# NTMT1 – N-terminal Xaa-Pro-Lys N-methyltransferase 1, Homo sapiens (entries 1 to 210 of 630)

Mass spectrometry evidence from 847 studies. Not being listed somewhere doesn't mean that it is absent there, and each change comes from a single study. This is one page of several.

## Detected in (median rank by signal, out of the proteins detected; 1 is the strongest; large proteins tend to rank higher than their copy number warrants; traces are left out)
• HMy2.C1R cells — #670 of 7700 (1 study)
• OV81.2 cells — #680 of 7200 (1 study)
• EGI-1 cells — #710 of 5800 (1 study)
• HMC3 cells — #1000 of 8100 (2 studies, 520 to 1600)
• QBI-293 cells — #980 of 7000 (1 study)
• 1321N1 cells — #1200 of 11000 (1 study)
• MelJuSo cells — #1000 of 6700 (1 study)
• Flp-In 293 cells — #1100 of 7700 (1 study)
• SK-N-BE(2)-C cells — #880 of 4700 (1 study)
• PSN1 cells — #1200 of 8900 (1 study)
• pluripotent stem cells — #1000 of 5600 (1 study)
• colorectal cancer organoids — #1100 of 6200 (3 studies, 1100 to 4200)
• bone marrow stromal stem cells — #860 of 3700 (1 study)
• NLF cells — #850 of 3600 (1 study)
• AC16 cells — #1200 of 6500 (2 studies, 1100 to 1400)
• HEK293 Flp-In cells — #1400 of 8400 (1 study)
• soleus muscle — #900 of 3600 (1 study)
• OECM-1 cells — #1300 of 6700 (1 study)
• CD8+ T cells — #850 of 2900 (1 study)
• trophectoderm-like cells — #1500 of 8600 (1 study)
• lymphoma cell lines — #1500 of 9100 (1 study)
• OVCAR-8 cells — #1300 of 6000 (3 studies, 1200 to 2700)
• T-REx-293 cells — #1400 of 7100 (2 studies, 770 to 2000)
• aortic endothelial cells — #1600 of 8600 (1 study)
• SK-MEL-28 cells — #1800 of 11000 (1 study)
• glioma stem cells — #1400 of 7000 (3 studies, 550 to 3600)
• IMR-90 cells — #1500 of 7500 (1 study)
• hTERT RPE-1 cells — #1500 of 7100 (3 studies, 790 to 2600)
• RKO cells — #1300 of 5200 (9 studies, middle half 1000 to 1500)
• brain endothelial cells — #1600 of 8500 (1 study)
• A375R cells — #1300 of 5600 (1 study)
• A2780 cells — #1500 of 7300 (3 studies, 860 to 3100)
• telencephalic organoids — #1400 of 5900 (1 study)
• HAP1 cells — #1500 of 7000 (12 studies, middle half 990 to 2300)
• lung endothelial cells — #1700 of 8500 (1 study)
• iPSC-derived midbrain progenitor cells — #1500 of 6700 (1 study)
• SK-BR-3 cells — #1400 of 5600 (3 studies, 1200 to 2300)
• imBMEP-A cells — #1100 of 3500 (1 study)
• kidney endothelial cells — #1700 of 8500 (1 study)
• RD cells (Homo sapiens with Enterovirus A71) — #970 of 2600 (1 study)
• myocardium — #1500 of 6000 (1 study)
• SQ20B cells — #1100 of 3200 (1 study)
• KM12 cells — #1600 of 6700 (1 study)
• HUVEC-CS cells — #1500 of 5900 (1 study)
• sperm — #1200 of 3300 (8 studies, middle half 1100 to 1400)
• HCC1937 cells — #1300 of 4100 (1 study)
• diffuse intrinsic pontine glioma cells — #1000 of 2600 (1 study)
• MDA-MB-415 cells — #1300 of 4000 (1 study)
• colon cancer cells — #1600 of 6100 (1 study)
• articular chondrocytes — #1700 of 7200 (1 study)
• HMEC-1 cells — #1200 of 3300 (1 study)
• HT-29 cells — #1800 of 7500 (5 studies, 1500 to 3900)
• K562 cells — #1600 of 6000 (22 studies, middle half 1300 to 2300)
• heart left ventricle — #1600 of 5600 (2 studies, 1100 to 2100)
• skeletal muscle — #1100 of 2700 (8 studies, middle half 990 to 1400)
• H1299 cells — #1800 of 7300 (3 studies, 1300 to 2300)
• A375 cells — #1600 of 5900 (10 studies, middle half 1500 to 3000)
• LUHMES cells — #1500 of 4700 (2 studies, 1100 to 1900)
• SK-N-BE(2) cells — #1700 of 6600 (2 studies, 1300 to 2200)
• VL-17A cells — #1700 of 6100 (1 study)
• SK-MEL-239 cells — #1500 of 4700 (1 study)
• MIA PaCa-2 cells — #1600 of 5200 (12 studies, middle half 1200 to 2200)
• astrocytes — #1200 of 3200 (2 studies, 1100 to 1400)
• OV231 cells — #1900 of 7200 (1 study)
• cholangiocytes — #1900 of 7500 (1 study)
• cardiac endothelial cells — #2000 of 8400 (1 study)
• BJ-5ta cells — #1800 of 6400 (1 study)
• blood outgrowth endothelial cells — #2000 of 8300 (1 study)
• LPS141 cells — #1800 of 6600 (1 study)
• intrahepatic cholangiocarcinoma cell lines — #1100 of 2700 (1 study)
• liver endothelial cells — #2100 of 8400 (1 study)
• C1R cells — #1100 of 2200 (1 study)
• NCI-H1975 cells — #2000 of 7900 (1 study)
• HPAF-II cells — #990 of 1900 (1 study)
• NCI-H23 cells — #1700 of 5400 (2 studies, 640 to 2700)
• BT40 cells — #1500 of 4600 (1 study)
• SW480 cells — #1900 of 6900 (7 studies, 990 to 3000)
• glioblastoma stem cells — #1300 of 3400 (1 study)
• iPSC-derived endothelial cells — #1900 of 6700 (1 study)
• teratoma — #1400 of 3400 (1 study)
• MD55A3 cells — #2000 of 7700 (1 study)
• OCI cells — #1300 of 2900 (1 study)
• OE33 cells — #1400 of 3700 (1 study)
• endothelial colony forming cells — #2100 of 8300 (1 study)
• neural progenitor cells — #2000 of 7300 (3 studies, 1600 to 2400)
• Huh1 cells — #1800 of 5900 (2 studies, 1600 to 1900)
• T cells — #1400 of 3600 (2 studies, 1100 to 1700)
• induced pluripotent stem cells — #2000 of 7300 (17 studies, middle half 1400 to 2900)
• OVCAR-3 cells — #2200 of 8700 (2 studies, 2100 to 2300)
• skeletal muscle myotubes — #1400 of 3400 (2 studies, 1300 to 1500)
• SaOS-2 cells — #1700 of 5400 (2 studies, 880 to 2600)
• Ewing sarcoma cells — #2000 of 7300 (1 study)
• Jurkat cells — #1800 of 5900 (18 studies, middle half 1400 to 2500)
• A549 cells (Homo sapiens with Human adenovirus C serotype 5) — #1800 of 5600 (1 study)
• skin organoid epidermis — #2000 of 7100 (1 study)
• 22Rv1 cells — #1700 of 5200 (7 studies, 1300 to 3600)
• glioblastoma cells — #2000 of 6800 (4 studies, 900 to 4000)
• HCT-15 cells — #1800 of 5900 (2 studies, 1100 to 2600)
• choroid plexus organoids — #1900 of 6300 (1 study)
• NCI-H1650 cells — #1400 of 3300 (1 study)
• cancer-associated fibroblasts — #2000 of 6700 (2 studies, 1900 to 2000)
• EBC-1 cells — #1700 of 5000 (2 studies, 1200 to 2300)
• NBL-S cells — #1500 of 3900 (1 study)
• HEK293T cells — #1800 of 5500 (39 studies, middle half 1300 to 2500)
• SK-MEL-147 cells — #2200 of 8000 (1 study)
• pancreatic cancer cells — #2000 of 7000 (2 studies, 1500 to 2600)
• RD cells — #2100 of 7700 (2 studies, 1800 to 2400)
• BE(2)-C cells — #1800 of 5400 (2 studies, 650 to 2900)
• limbal epithelial stem cells — #1600 of 4100 (1 study)
• T24 cells — #1900 of 6400 (2 studies, 1700 to 2200)
• ChiPS4 cells — #1500 of 3900 (1 study)
• DLD-1 cells — #1700 of 4600 (7 studies, 1400 to 2100)
• MDA-MB-231-LM2 cells — #1900 of 5600 (1 study)
• brain — #1800 of 5500 (2 studies, 1600 to 2100)
• JeKo-1 cells — #1900 of 5500 (1 study)
• naive pluripotent stem cells — #1600 of 4300 (1 study)
• dental pulp stem cells — #1700 of 4400 (1 study)
• RCC4 cells — #2000 of 6300 (1 study)
• Ewing sarcoma xenograft tumors (Homo sapiens with Mus musculus) — #1900 of 5600 (1 study)
• SUP-T1 cells — #1400 of 3100 (1 study)
• hematopoietic stem cells — #1500 of 3500 (1 study)
• AC16 cells (Homo sapiens with Severe acute respiratory syndrome coronavirus 2) — #1700 of 4400 (1 study)
• SW480 and SW620 cells — #1600 of 3700 (1 study)
• BLM cells — #2300 of 7700 (1 study)
• LS180 cells — #2700 of 11000 (1 study)
• blastocyst — #2000 of 5800 (1 study)
• OE19 cells — #1500 of 3200 (1 study)
• MEG-01 cells — #2300 of 7300 (2 studies, 1300 to 3200)
• LM3 cells — #1900 of 5300 (1 study)
• PC-3 cells — #2200 of 6900 (7 studies, 1500 to 4100)
• HEK293 cells — #2100 of 6000 (46 studies, middle half 1600 to 2800)
• NT2-D1 cells — #1900 of 4800 (1 study)
• HBEC3-KT cells — #1800 of 4600 (1 study)
• BeWo b30 cells — #1700 of 4000 (1 study)
• SW620 cells — #2200 of 6500 (5 studies, 1400 to 3700)
• coronary artery endothelial cells — #1900 of 4800 (1 study)
• LX-2 cells — #2300 of 7300 (2 studies, 2200 to 2500)
• SK-MEL-2 cells — #2200 of 6600 (1 study)
• DU145 cells — #2100 of 6200 (2 studies, 1800 to 2400)
• H9 embryonic stem cells — #1800 of 4600 (1 study)
• MCF-7 cells — #1900 of 4700 (25 studies, middle half 1500 to 2400)
• medulloblastoma tumor — #2500 of 8300 (1 study)
• T47D cells — #2000 of 5600 (5 studies, 1300 to 4600)
• 293T cells (Homo sapiens with Severe acute respiratory syndrome coronavirus 2) — #2400 of 7600 (1 study)
• MCF10A cells — #2200 of 6400 (6 studies, 1500 to 4700)
• BT-549 cells — #2300 of 7000 (3 studies, 1300 to 3900)
• BT-474 cells — #2200 of 6100 (3 studies, 1300 to 2200)
• A549-ACE2 cells (Homo sapiens with Severe acute respiratory syndrome coronavirus 2) — #2100 of 5700 (3 studies, 1900 to 2500)
• 293T cells — #2400 of 7600 (1 study)
• WPMY-1 cells — #1500 of 3100 (1 study)
• mammary epithelial and breast cancer cell lines — #1800 of 4300 (1 study)
• HCT116 cells — #2100 of 5600 (30 studies, middle half 1600 to 2400)
• H4 neuroglioma cells — #1600 of 3500 (1 study)
• Ramos cells — #2100 of 5500 (4 studies, 1400 to 3000)
• U2OS cells — #2000 of 5200 (16 studies, middle half 1600 to 3100)
• semen — #1200 of 1800 (1 study)
• PEO1 cells — #2200 of 6300 (1 study)
• CCRF-CEM cells — #1700 of 3600 (1 study)
• HUVEC — #2300 of 6500 (5 studies, 2000 to 2800)
• MOLT-16 cells — #1600 of 3400 (1 study)
• MO3.13 cells — #1600 of 3200 (1 study)
• A-498 cells — #2100 of 5300 (2 studies, 1500 to 2600)
• LNCaP AI cells — #2300 of 6700 (1 study)
• H460 cells — #2300 of 6500 (1 study)
• HT-1080 cells — #2000 of 5000 (5 studies, 1700 to 3300)
• neuroblastoma cells — #1800 of 3800 (1 study)
• double-positive cells — #2200 of 5800 (1 study)
• ECRF24 cells — #1600 of 3300 (1 study)
• Expi293F cells — #1700 of 3400 (1 study)
• QH cells — #1700 of 3500 (1 study)
• MOLM-13 cells — #2200 of 5800 (3 studies, 1600 to 3500)
• placenta barrier model — #2400 of 7000 (1 study)
• ACHN cells — #1700 of 3400 (1 study)
• OKF6/TERT1 cells — #1900 of 4100 (1 study)
• meibomian gland carcinoma cells — #1800 of 3800 (1 study)
• HPDE cells — #1500 of 2500 (1 study)
• keratinocytes — #1900 of 4200 (5 studies, 1700 to 2400)
• prostate tumor orthograft (Homo sapiens with Mus musculus) — #1500 of 2700 (1 study)
• A549 cells (Homo sapiens with Influenza B virus) — #2100 of 5300 (1 study)
• A549-ACE2 cells — #2200 of 5700 (3 studies, 1900 to 2400)
• podocytes — #1400 of 2400 (1 study)
• NCH82 cells — #1500 of 2600 (1 study)
• SNU-423 cells — #2400 of 6600 (1 study)
• HaCaT cells — #2500 of 7100 (4 studies, 1100 to 2800)
• SK-N-BE(2) cells (Homo sapiens with Human alphaherpesvirus 3) — #2200 of 5600 (1 study)
• Caki-2 cells — #1700 of 3300 (1 study)
• GSC456 glioblastoma stem cells — #2500 of 7000 (1 study)
• tumor pericytes — #2200 of 5600 (1 study)
• MM.1S cells — #2200 of 5600 (8 studies, middle half 2000 to 2700)
• U-87 MG cells — #2600 of 7900 (2 studies, 2300 to 2900)
• exocrine pancreas — #2400 of 6700 (1 study)
• epithelial cells — #1600 of 2900 (1 study)
• HFF-1 cells — #2400 of 6500 (2 studies, 1500 to 3400)
• LNCaP-abl cells — #1300 of 1900 (1 study)
• SW1463 cells — #2800 of 8600 (1 study)
• RPMI-8226 cells — #2400 of 6200 (2 studies, 1300 to 3500)
• HepG2 cells — #2400 of 6400 (18 studies, middle half 2000 to 3000)
• hepatocyte-like cells — #1700 of 3300 (1 study)
• microglia — #2600 of 7200 (1 study)
• prostate cancer cells — #2800 of 8400 (2 studies, 990 to 4600)
• jejunal enteroids — #2500 of 6700 (1 study)
• pancreatic ductal adenocarcinoma xenograft (Homo sapiens with Mus musculus) — #1600 of 2800 (1 study)
• HK-2 cells (Homo sapiens with Severe acute respiratory syndrome coronavirus 2) — #2000 of 4300 (1 study)
• RPTEC/TERT1 cells — #1600 of 2700 (1 study)
• SW48 cells — #1800 of 3400 (1 study)
• mesenchymal stem cells — #2600 of 6900 (2 studies, 2300 to 2800)
• ALL-SIL cells — #1800 of 3300 (1 study)
• stem cell-derived islets — #2100 of 4700 (1 study)
• MV4-11 cells — #2500 of 6300 (6 studies, 1600 to 3300)
• ReN-derived astrocytes — #1500 of 2300 (1 study)